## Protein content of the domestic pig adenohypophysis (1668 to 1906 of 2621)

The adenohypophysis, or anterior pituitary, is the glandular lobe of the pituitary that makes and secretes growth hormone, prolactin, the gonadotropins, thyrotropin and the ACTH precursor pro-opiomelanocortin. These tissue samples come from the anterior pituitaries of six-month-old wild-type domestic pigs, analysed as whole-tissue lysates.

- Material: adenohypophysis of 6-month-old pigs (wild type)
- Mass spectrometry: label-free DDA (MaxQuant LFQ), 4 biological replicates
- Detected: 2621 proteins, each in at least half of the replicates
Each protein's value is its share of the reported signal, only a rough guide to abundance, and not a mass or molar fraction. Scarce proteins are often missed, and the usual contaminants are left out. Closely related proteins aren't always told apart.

- NP_001231382 (AP-2 complex subunit sigma isoform 2)	31 ppm
- NP_001230831 (protein phosphatase 1 regulatory subunit 7)	31 ppm
- XP_020957796 (fermitin family homolog 2 isoform X6)	31 ppm
- XP_003130554 (rab3 GTPase-activating protein non-catalytic subunit isoform X1)	31 ppm
- NP_001182255 (phosphatidylserine lipase ABHD16A)	30 ppm
- XP_003135533 (host cell factor 1)	30 ppm
- XP_020936669 (calpastatin isoform X27)	30 ppm
- NP_001230537 (phospholysine phosphohistidine inorganic pyrophosphate phosphatase)	30 ppm
- XP_020938647 (syntaxin-3 isoform X5)	30 ppm
- XP_020952590 (tumor suppressor p53-binding protein 1 isoform X4)	30 ppm
- XP_020947867 (branched-chain-amino-acid aminotransferase, cytosolic isoform X1)	30 ppm
- NP_001181903 (protein argonaute-3)	30 ppm
- RDX (Radixin)	30 ppm
- NP_001230556 (ragulator complex protein LAMTOR2)	30 ppm
- XP_020939219 (plasmalemma vesicle-associated protein)	30 ppm
- XP_003354387 (transcription elongation regulator 1)	30 ppm
- XP_003121200 (splicing factor 3B subunit 5)	30 ppm
- NP_001231368 (protein FAM49B)	30 ppm
- XP_020928450 (cancer-related nucleoside-triphosphatase)	30 ppm
- XP_020926052 (mycophenolic acid acyl-glucuronide esterase, mitochondrial isoform X2)	30 ppm
- XP_013837221 (twinfilin-2)	30 ppm
- XP_020933506 (protein Hook homolog 3 isoform X2)	30 ppm
- XP_005661736 (testican-1 isoform X1)	30 ppm
- NP_001230486 (D-dopachrome decarboxylase)	30 ppm
- XP_003125251 (cytochrome c oxidase subunit 7A-related protein, mitochondrial isoform X4)	30 ppm
- NP_001231917 (NADH dehydrogenase)	30 ppm
- XP_001928995 (astrocytic phosphoprotein PEA-15)	30 ppm
- XP_003126064 (mitochondrial import receptor subunit TOM22 homolog)	30 ppm
- XP_003134785 (protein FAM3C)	30 ppm, detected in 3 of 4
- XP_020932073 (thymidylate kinase isoform X2)	30 ppm
- XP_003125195 (endoplasmic reticulum lectin 1 isoform X1)	29 ppm
- NP_001230825 (glutaredoxin-3)	29 ppm
- XP_020944974 (aspartyl/asparaginyl beta-hydroxylase isoform X1)	29 ppm, detected in 3 of 4
- NP_001090937 (cytochrome c oxidase subunit NDUFA4)	29 ppm
- XP_005655311 (protein phosphatase 1G isoform X1)	29 ppm
- XP_003354591 (seizure 6-like protein 2)	29 ppm
- XP_001929028 (glutaredoxin-related protein 5, mitochondrial)	29 ppm
- XP_003133417 (proline synthase co-transcribed bacterial homolog protein isoform X1)	29 ppm
- XP_020958330 (mitochondrial import inner membrane translocase subunit Tim9)	29 ppm
- XP_020923885 (probable cationic amino acid transporter isoform X1)	29 ppm, detected in 3 of 4
- XP_020957112 (ras GTPase-activating protein-binding protein 2 isoform X2)	29 ppm
- NP_001240747 (active breakpoint cluster region-related protein)	29 ppm
- XP_005661704 (septin-8 isoform X7)	29 ppm
- XP_020936812 (G-protein-signaling modulator 1)	29 ppm
- NP_001153558 (prothymosin alpha)	29 ppm, detected in 2 of 4
- XP_020952682 (transcription factor 25 isoform X2)	28 ppm
- PHGDH (D-3-phosphoglycerate dehydrogenase)	28 ppm
- XP_020951642 (microtubule-actin cross-linking factor 1)	28 ppm
- XP_020956608 (carboxypeptidase Z)	28 ppm
- XP_020931904 (60S ribosomal protein L37a isoform X1)	28 ppm
- XP_003124023 (eukaryotic peptide chain release factor subunit 1 isoform X1)	28 ppm
- XP_003356909 (ADP-ribosyl cyclase/cyclic ADP-ribose hydrolase 2)	28 ppm
- XP_020945415 (double-stranded RNA-specific adenosine deaminase)	28 ppm
- XP_005661932 (28 kDa heat- and acid-stable phosphoprotein)	28 ppm
- XP_005669175 (sedoheptulokinase)	28 ppm
- XP_020933925 (RNA-binding protein 12)	28 ppm
- XP_020949380 (uncharacterized protein KIAA0513 homolog isoform X2)	28 ppm
- XP_005666396 (RNA-binding protein 25 isoform X1)	28 ppm
- XP_003356214 (protein-arginine deiminase type-2 isoform X2)	28 ppm
- XP_020943069 (AP2-associated protein kinase 1 isoform X6)	28 ppm
- NUDT2 (Bis(5'-nucleosyl)-tetraphosphatase [asymmetrical])	28 ppm
- XP_020922632 (membrane primary amine oxidase)	28 ppm
- NP_001233172 (carnitine O-palmitoyltransferase 2, mitochondrial precursor)	28 ppm
- XP_013844801 (complement factor I)	28 ppm, detected in 3 of 4
- XP_013842893 (AP-1 complex subunit mu-2 isoform X2)	27 ppm
- XP_003127282 (serine/threonine-protein phosphatase 5)	27 ppm
- XP_003131364 (Golgi SNAP receptor complex member 2 isoform X1)	27 ppm
- XP_020938815 (tumor protein p53-inducible protein 11 isoform X2)	27 ppm, detected in 3 of 4
- XP_005674521 (MICOS complex subunit MIC26)	27 ppm, detected in 3 of 4
- NP_001231160 (pinin)	27 ppm
- XP_020958059 (calcium-binding mitochondrial carrier protein Aralar2 isoform X5)	27 ppm
- XP_020951678 (centrosomal protein of 192 kDa)	27 ppm
- XP_005671198 (redox-regulatory protein FAM213A isoform X3)	27 ppm
- XP_003135056 (dynein light chain Tctex-type 3)	27 ppm, detected in 3 of 4
- FTH1 (Ferritin heavy chain)	27 ppm, detected in 3 of 4
- XP_020950890 (leucine-rich repeat-containing protein 47)	27 ppm
- XP_020930228 (long-chain-fatty-acid--CoA ligase 3 isoform X1)	27 ppm
- SPARC (SPARC)	27 ppm, detected in 3 of 4
- NP_001230429 (vesicle transport protein GOT1B)	27 ppm
- XP_020941289 (CDP-diacylglycerol--inositol 3-phosphatidyltransferase isoform X2)	27 ppm
- XP_003125999 (tetratricopeptide repeat protein 38 isoform X3)	27 ppm
- XP_020936354 (phosphorylase b kinase regulatory subunit alpha, skeletal muscle isoform isoform X5)	27 ppm
- XP_020920192 (ADP-ribosylation factor-like protein 8A)	27 ppm
- XP_003127338 (apoptosis regulator BAX isoform X1)	26 ppm
- XP_005655824 (vacuolar protein sorting-associated protein 4A isoform X2)	26 ppm
- XP_003131870 (replication protein A 70 kDa DNA-binding subunit)	26 ppm
- XP_005652622 (prefoldin subunit 5)	26 ppm
- XP_003361422 (gamma-glutamylcyclotransferase isoform X1)	26 ppm, detected in 3 of 4
- NP_001137175 (copine-1)	26 ppm
- ROCK2 (Rho-associated protein kinase 2)	26 ppm
- XP_020939853 (splicing factor 3A subunit 2)	26 ppm
- XP_020950543 (U4/U6 small nuclear ribonucleoprotein Prp31)	26 ppm
- NP_001177146 (plasminogen receptor (KT))	26 ppm
- XP_020922099 (hepatocyte growth factor-regulated tyrosine kinase substrate isoform X4)	26 ppm, detected in 3 of 4
- XP_003480618 (FSD1-like protein isoform X3)	26 ppm
- NP_001231616 (60S ribosomal protein L36)	26 ppm, detected in 2 of 4
- XP_020948084 (chromodomain-helicase-DNA-binding protein 4 isoform X1)	26 ppm
- XP_013845816 (tyrosine-protein phosphatase non-receptor type 11 isoform X2)	26 ppm
- XP_020944366 (tumor protein D53 isoform X2)	26 ppm, detected in 3 of 4
- XP_020952399 (nuclear autoantigenic sperm protein isoform X1)	26 ppm
- XP_020954515 (tight junction protein ZO-1 isoform X7)	26 ppm
- XP_020949213 (IgG receptor FcRn large subunit p51 isoform X2)	26 ppm
- XP_003134775 (NADH dehydrogenase)	26 ppm
- ENSA (Alpha-endosulfine)	26 ppm, detected in 3 of 4
- XP_005668259 (enoyl-CoA hydratase domain-containing protein 3, mitochondrial)	26 ppm
- XP_020931973 (dnaJ homolog subfamily C member 10)	26 ppm
- XP_020954224 (dystonin isoform X1)	26 ppm
- XP_005656593 (N-alpha-acetyltransferase 15, NatA auxiliary subunit isoform X2)	26 ppm
- XP_005660579 (far upstream element-binding protein 3 isoform X6)	26 ppm
- XP_020922863 (C-Jun-amino-terminal kinase-interacting protein 4 isoform X10)	26 ppm
- XP_005665236 (alpha-taxilin)	26 ppm
- NP_001302738 (cytochrome P450, family 20, subfamily A, polypeptide 1)	26 ppm
- XP_013838769 (AP-3 complex subunit mu-1 isoform X1)	26 ppm
- NP_001193289 (choline/ethanolamine kinase)	26 ppm
- XP_003124094 (NADH dehydrogenase)	25 ppm, detected in 3 of 4
- XP_020954552 (AP-3 complex subunit beta-2)	25 ppm
- XP_020939187 (U6 snRNA-associated Sm-like protein LSm4 isoform X1)	25 ppm, detected in 3 of 4
- XP_001929285 (probable tRNA N6-adenosine threonylcarbamoyltransferase isoform X1)	25 ppm
- XP_003481472 (immunoglobulin superfamily member 8)	25 ppm
- XP_020938399 (NADH dehydrogenase)	25 ppm
- XP_020938593 (cleavage and polyadenylation specificity factor subunit 7 isoform X3)	25 ppm
- XP_020956816 (LIM and calponin homology domains-containing protein 1)	25 ppm
- XP_020951323 (dnaJ homolog subfamily C member 8 isoform X2)	25 ppm, detected in 3 of 4
- NP_001231142 (ADP-ribosylation factor-like protein 6-interacting protein 1)	25 ppm
- XP_020954563 (signal peptidase complex catalytic subunit SEC11A)	25 ppm
- XP_003353876 (galactosylgalactosylxylosylprotein 3-beta-glucuronosyltransferase 3 isoform X1)	25 ppm
- XP_020951347 (protein 4.1 isoform X1)	25 ppm
- XP_013845695 (methylglutaconyl-CoA hydratase, mitochondrial isoform X2)	25 ppm
- XP_020949511 (IST1 homolog isoform X2)	25 ppm
- XP_013836683 (rabankyrin-5 isoform X1)	25 ppm
- XP_020934583 (TRPM8 channel-associated factor 1 isoform X1)	25 ppm
- NP_001136368 (erlin-1)	25 ppm
- MTX2 (Metaxin-2)	25 ppm, detected in 3 of 4
- XP_003125345 (prolactin regulatory element-binding protein)	25 ppm
- XP_020925865 (sorting nexin-4 isoform X3)	25 ppm
- XP_003357811 (nebulette isoform X11)	25 ppm
- XP_020950712 (epsin-1 isoform X3)	25 ppm
- XP_020930367 (long-chain-fatty-acid--CoA ligase 1 isoform X2)	25 ppm
- XP_020929526 (golgin subfamily A member 3 isoform X1)	25 ppm
- XP_003480866 (ATP-dependent Clp protease proteolytic subunit, mitochondrial)	25 ppm
- DCPS (m7GpppX diphosphatase)	25 ppm
- NP_001231268 (GPI transamidase component PIG-S)	25 ppm
- NP_001231802 (small acidic protein)	25 ppm, detected in 3 of 4
- XP_020930626 (selenocysteine lyase isoform X2)	25 ppm
- XP_020936714 (UDP-N-acetylhexosamine pyrophosphorylase-like protein 1)	25 ppm
- NP_001231700 (brain expressed, X-linked 1)	25 ppm
- XP_005669987 (muscleblind-like protein 1 isoform X1)	25 ppm
- XP_001926511 (syntaxin-7)	25 ppm
- XP_001926892 (protein phosphatase 1F isoform X1)	25 ppm
- XP_020945470 (protein S100-A13 isoform X2)	25 ppm, detected in 3 of 4
- XP_020933879 (proteasomal ubiquitin receptor ADRM1 isoform X2)	24 ppm
- XP_020957883 (voltage-dependent calcium channel subunit alpha-2/delta-1 isoform X9)	24 ppm
- XP_003128996 (glucosamine-6-phosphate isomerase 2 isoform X1)	24 ppm
- XP_020930179 (DIS3-like exonuclease 2 isoform X2)	24 ppm
- XP_001927809 (polypeptide N-acetylgalactosaminyltransferase 2 isoform X1)	24 ppm
- RAE1 (mRNA export factor)	24 ppm
- XP_005668301 (isopentenyl-diphosphate Delta-isomerase 1 isoform X2)	24 ppm
- XP_001928988 (ribonuclease UK114)	24 ppm
- XP_020949669 (NEDD8-activating enzyme E1 regulatory subunit)	24 ppm
- NP_001231822 (calcium signal-modulating cyclophilin ligand)	24 ppm
- MICOS13 (MICOS complex subunit MIC13)	24 ppm
- XP_003122718 (transmembrane protein 109)	24 ppm, detected in 3 of 4
- ACADL (Long-chain specific acyl-CoA dehydrogenase, mitochondrial)	24 ppm
- XP_020925256 (glycogenin-1 isoform X2)	24 ppm
- XP_020921227 (spartin)	24 ppm
- NP_001186292 (calcium-binding mitochondrial carrier protein SCaMC-1)	24 ppm
- XP_005655306 (protein dpy-30 homolog isoform X1)	24 ppm
- XP_003358692 (latexin)	24 ppm, detected in 3 of 4
- DAD1 (Dolichyl-diphosphooligosaccharide--protein glycosyltransferase subunit DAD1)	24 ppm, detected in 2 of 4
- XP_020932964 (GDP-fucose protein O-fucosyltransferase 1 isoform X1)	24 ppm, detected in 3 of 4
- XP_001929255 (transmembrane protein 87A isoform X1)	24 ppm
- XP_005656110 (hydroxymethylglutaryl-CoA lyase, mitochondrial isoform X5)	24 ppm
- NAMPT (Nicotinamide phosphoribosyltransferase)	24 ppm, detected in 3 of 4
- XP_005654535 (protein disulfide-isomerase TMX3 isoform X1)	24 ppm
- XP_020931395 (cullin-3 isoform X1)	24 ppm
- MT3 (Metallothionein-3)	24 ppm
- XP_005665104 (microfibrillar-associated protein 2 isoform X2)	24 ppm, detected in 3 of 4
- XP_020942354 (coronin-7 isoform X6)	24 ppm
- XP_020957365 (nephronectin isoform X4)	24 ppm
- NP_001173223 (apolipoprotein A-II precursor)	24 ppm
- NP_001172108 (prefoldin subunit 6)	24 ppm
- XP_003359629 (nck-associated protein 1 isoform X3)	24 ppm
- XP_005655708 (endoplasmic reticulum-Golgi intermediate compartment protein 2 isoform X1)	24 ppm
- NP_001230576 (WD repeat and FYVE domain-containing protein 1)	24 ppm
- XP_003482429 (sec1 family domain-containing protein 2 isoform X1)	24 ppm
- NP_001231036 (synapse-associated protein 1 isoform 1)	24 ppm
- XP_020943355 (CAD protein)	23 ppm
- XP_020939193 (60S ribosomal protein L18a isoform X2)	23 ppm
- XP_020951502 (adenylate kinase 2, mitochondrial isoform X2)	23 ppm
- NP_001038025 (serine/threonine-protein phosphatase PP1-gamma catalytic subunit)	23 ppm
- XP_003359292 (40S ribosomal protein S24 isoform X5)	23 ppm
- XP_003121921 (phospholipase A-2-activating protein isoform X1)	23 ppm
- NP_001230997 (60S ribosomal protein L13a isoform 1)	23 ppm
- XP_020923238 (alpha-2-antiplasmin)	23 ppm
- XP_003357009 (immunoglobulin J chain)	23 ppm, detected in 3 of 4
- XP_020953416 (neuronal growth regulator 1 isoform X2)	23 ppm, detected in 3 of 4
- XP_020946001 (N(G),N(G)-dimethylarginine dimethylaminohydrolase 1 isoform X1)	23 ppm, detected in 3 of 4
- XP_003132022 (fragile X mental retardation syndrome-related protein 2)	23 ppm
- XP_020936709 (endoplasmic reticulum mannosyl-oligosaccharide 1,2-alpha-mannosidase)	23 ppm
- XP_020936325 (GRIP1-associated protein 1 isoform X4)	23 ppm
- XP_020951683 (AFG3-like protein 2)	23 ppm
- XP_001928802 (retinol dehydrogenase 11 isoform X4)	23 ppm
- XP_020947585 (protein MON2 homolog isoform X4)	23 ppm
- XP_005652655 (COP9 signalosome complex subunit 7a)	23 ppm, detected in 3 of 4
- NP_001177159 (importin subunit alpha-4)	23 ppm
- XP_020920867 (serine/threonine-protein kinase DCLK1 isoform X1)	23 ppm
- XP_003134131 (nudC domain-containing protein 2)	23 ppm
- XP_020922505 (glycylpeptide N-tetradecanoyltransferase 1)	23 ppm
- XP_020934689 (extended synaptotagmin-2 isoform X3)	22 ppm
- XP_020956013 (LETM1 and EF-hand domain-containing protein 1, mitochondrial isoform X2)	22 ppm
- XP_003484153 (ubiquitin carboxyl-terminal hydrolase 11)	22 ppm
- XP_013842986 (transmembrane emp24 domain-containing protein 9)	22 ppm
- NP_999602 (vesicle transport through interaction with t-SNAREs homolog 1B)	22 ppm
- XP_003125297 (protein FAM98A)	22 ppm, detected in 3 of 4
- XP_020956015 (transmembrane protein 33 isoform X1)	22 ppm, detected in 3 of 4
- NP_001153085 (NAD(P)H dehydrogenase)	22 ppm, detected in 3 of 4
- XP_020930265 (spermatid perinuclear RNA-binding protein isoform X2)	22 ppm, detected in 3 of 4
- RNF114 (E3 ubiquitin-protein ligase RNF114)	22 ppm
- XP_020925744 (protein phosphatase inhibitor 2)	22 ppm
- NP_001231908 (acyl-coenzyme A thioesterase 13)	22 ppm
- XP_005663294 (CD5 antigen-like isoform X1)	22 ppm, detected in 3 of 4
- XP_013834980 (sialate O-acetylesterase isoform X1)	22 ppm
- XP_003123719 (H/ACA ribonucleoprotein complex subunit 2)	22 ppm
- XP_020952711 (glycine cleavage system H protein, mitochondrial)	22 ppm
- XP_020936178 (pseudouridine-5-phosphatase isoform X2)	22 ppm
- XP_020950428 (nuclear pore glycoprotein p62)	22 ppm
- XP_020957600 (rho-related GTP-binding protein RhoG isoform X1)	22 ppm
- XP_001925384 (U2 small nuclear ribonucleoprotein A)	22 ppm
- XP_003135004 (histone-binding protein RBBP7 isoform X3)	22 ppm, detected in 3 of 4
- XP_020925546 (methylcrotonoyl-CoA carboxylase subunit alpha, mitochondrial isoform X1)	22 ppm
- XP_020929130 (sideroflexin-2 isoform X5)	22 ppm
- XP_020924932 (CCA tRNA nucleotidyltransferase 1, mitochondrial)	22 ppm
- XP_020953662 (gephyrin isoform X2)	22 ppm
- ARF6 (ADP-ribosylation factor 6)	22 ppm
- XP_020927323 (3-ketoacyl-CoA thiolase, peroxisomal isoform X2)	22 ppm
- XP_013843223 (C-Jun-amino-terminal kinase-interacting protein 3 isoform X26)	22 ppm
- XP_020958082 (replication protein A 14 kDa subunit)	22 ppm
- NP_001041535 (hematological and neurological expressed 1-like protein)	21 ppm
- XP_020921463 (muscleblind-like protein 2 isoform X4)	21 ppm, detected in 3 of 4